A0A0D3BXR0 – Triosephosphate isomerase, cytosolic, Brassica oleracea

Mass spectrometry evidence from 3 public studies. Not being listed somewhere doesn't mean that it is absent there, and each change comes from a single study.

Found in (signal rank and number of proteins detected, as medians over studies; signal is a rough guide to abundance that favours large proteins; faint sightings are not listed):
fermented cabbage (microbial community with Brassica oleracea); rank 10 of 1000 (1 study)
seedling; rank 73 of 120 (1 study)
leaf; rank 1300 of 5200 (1 study)